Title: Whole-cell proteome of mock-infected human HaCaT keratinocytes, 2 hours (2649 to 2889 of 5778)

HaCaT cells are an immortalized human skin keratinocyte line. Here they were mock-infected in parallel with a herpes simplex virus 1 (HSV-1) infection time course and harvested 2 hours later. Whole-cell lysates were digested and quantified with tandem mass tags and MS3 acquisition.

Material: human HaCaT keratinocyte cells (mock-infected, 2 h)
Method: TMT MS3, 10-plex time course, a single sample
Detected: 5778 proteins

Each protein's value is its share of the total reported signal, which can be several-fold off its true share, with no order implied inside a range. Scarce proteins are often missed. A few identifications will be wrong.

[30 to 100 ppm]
gene,accession
ABLIM1,O14639
ABR,Q12979
ACACA,Q13085
ACOT13,Q9NPJ3
ADPGK,Q9BRR6
AFG2B,Q9BVQ7
AGK,Q53H12
AGO2,Q9UKV8
AHR,P35869
ALDH3A1,P30838
AP3M1,Q9Y2T2
APAF1,O14727
APOOL,Q6UXV4
ARAF,P10398
ARHGAP21,Q5T5U3
ARHGAP32,A7KAX9
ARK2N,Q96B23
ARMC6,Q6NXE6
ARPC1A,Q92747
ATG16L1,Q676U5
ATG2B,Q96BY7
ATP5F1EP2,Q5VTU8
B4GALT4,O60513
BABAM1,Q9NWV8
BAZ2A,Q9UIF9
BCL2L13,Q9BXK5
BLOC1S1,P78537
BLVRA,P53004
BNIP1,Q12981
BRK1,Q8WUW1
BYSL,Q13895
C17orf75,Q9HAS0
C2orf49,Q9BVC5
CCDC93,Q567U6
CCNK,O75909
CDC27,P30260
CDC42,P60953
CDH3,P22223
CDK1,P06493
CDK6,Q00534
CEP131,Q9UPN4
COG1,Q8WTW3
COMT,P21964
COPG2,Q9UBF2
COPZ1,P61923
CPSF3,Q9UKF6
CSNK2A1,P68400
CTH,P32929
CTSB,P07858
CXADR,P78310
DDR1,Q08345
DDT,P30046
DERA,Q9Y315
DNAJC10,Q8IXB1
DNAJC5,Q9H3Z4
DNAJC9,Q8WXX5
DUSP3,P51452
EED,O75530
EP400,Q96L91
EPB41L3,Q9Y2J2
EXD2,Q9NVH0
EXOC6,Q8TAG9
EXOSC3,Q9NQT5
EXOSC6,Q5RKV6
FAM76A,Q8TAV0
FAM91A1,Q658Y4
FARSA,Q9Y285
FBLIM1,Q8WUP2
FBXO22,Q8NEZ5
FCHO2,Q0JRZ9
FN3KRP,Q9HA64
FOSL1,P15407
FYCO1,Q9BQS8
GALK2,Q01415
GEMIN2,O14893
GEMIN4,P57678
GGPS1,O95749
GIT1,Q9Y2X7
GIT2,Q14161
GLS,O94925
GMPPA,Q96IJ6
GNAI3,P08754
GNB1,P62873
GNB1L,Q9BYB4
GNPNAT1,Q96EK6
GNS,P15586
GSTCD,Q8NEC7
GSTK1,Q9Y2Q3
GYS1,P13807
H2AZ1,P0C0S5
HEXA,P06865
HOMER3,Q9NSC5
IFI35,P80217
IFIT5,Q13325
IFT27,Q9BW83
IGBP1,P78318
IGSF3,O75054
IKBIP,Q70UQ0
IKBKG,Q9Y6K9
INTS4,Q96HW7
INTS9,Q9NV88
ISCU,Q9H1K1
KANK2,Q63ZY3
KRI1,Q8N9T8
L2HGDH,Q9H9P8
LIN7C,Q9NUP9
LRRFIP2,Q9Y608
LSM12,Q3MHD2
M6PR,P20645
MACROD1,Q9BQ69
MAK16,Q9BXY0
MAPK14,Q16539
MAPKAPK3,Q16644
MARK3,P27448
MAVS,Q7Z434
MED15,Q96RN5
MED23,Q9ULK4
METTL16,Q86W50
MGMT,P16455
MGST3,O14880
MIPEP,Q99797
MOB4,Q9Y3A3
MORF4L1,Q9UBU8
MRM3,Q9HC36
MRPL15,Q9P015
MRPL17,Q9NRX2
MRPL43,Q8N983
MRPL49,Q13405
MRPS15,P82914
MRPS18A,Q9NVS2
MRPS30,Q9NP92
MSRA,Q9UJ68
NCK2,O43639
NDUFA4,O00483
NDUFC2,O95298
NDUFS8,O00217
NIPSNAP2,O75323
NOL7,Q9UMY1
NOL9,Q5SY16
NOSIP,Q9Y314
NR3C1,P04150
NTMT1,Q9BV86
NUDCD3,Q8IVD9
NUP54,Q7Z3B4
NUP58,Q9BVL2
OGFR,Q9NZT2
PAXBP1,Q9Y5B6
PDP1,Q9P0J1
PDPR,Q8NCN5
PEX1,O43933
PEX14,O75381
PHKB,Q93100
PHRF1,Q9P1Y6
PI4K2A,Q9BTU6
PLCB3,Q01970
PLXNA1,Q9UIW2
PMPCA,Q10713
POLR2E,P19388
POLRMT,O00411
PRCC,Q92733
PRPF18,Q99633
PSMG2,Q969U7
PTGR3,Q8N4Q0
PTPN12,Q05209
PTRHD1,Q6GMV3
Q6ZSR9,Q6ZSR9
QNG1,Q5T6V5
QSOX2,Q6ZRP7
RABEP1,Q15276
RAD18,Q9NS91
RALGAPA2,Q2PPJ7
RANBP3,Q9H6Z4
RBBP5,Q15291
RBM6,P78332
RCC1,P18754
RHEB,Q15382
RINT1,Q6NUQ1
RIOX2,Q8IUF8
RIPK1,Q13546
RLIG1,Q8N999
RND3,P61587
RPA3,P35244
RPF1,Q9H9Y2
RPS29,P62273
RRP8,O43159
RSU1,Q15404
RUFY2,Q8WXA3
SAR1B,Q9Y6B6
SASS6,Q6UVJ0
SCAF4,O95104
SH3GLB2,Q9NR46
SLC25A6,P12236
SLC27A4,Q6P1M0
SLMAP,Q14BN4
SMAP1,Q8IYB5
SMG6,Q86US8
SMPD4,Q9NXE4
SPAG1,Q07617
SPRYD4,Q8WW59
SRPK2,P78362
STAM2,O75886
STAP2,Q9UGK3
STUB1,Q9UNE7
STX17,P56962
STX18,Q9P2W9
SULF2,Q8IWU5
TAP2,Q03519
TBC1D23,Q9NUY8
TCEAL4,Q96EI5
TCF20,Q9UGU0
TICAM2,Q86XR7
TLK1,Q9UKI8
TMED2,Q15363
TMEM209,Q96SK2
TOR1A,O14656
TP53BP2,Q13625
TP63,Q9H3D4
TPMT,P51580
TRIM32,Q13049
TRIP4,Q15650
TRRAP,Q9Y4A5
TSFM,P43897
TTF1,Q15361
TUT1,Q9H6E5
TXNRD1,Q16881
UBE2T,Q9NPD8
UCK2,Q9BZX2
UPF2,Q9HAU5
USP16,Q9Y5T5
UTP18,Q9Y5J1
VCPIP1,Q96JH7
VPS16,Q9H269
WASHC5,Q12768
WBP4,O75554
WDR4,P57081
WDR55,Q9H6Y2
WDR77,Q9BQA1
YJU2,Q9BW85
ZMIZ1,Q9ULJ6
ZMYM4,Q5VZL5
ZNF330,Q9Y3S2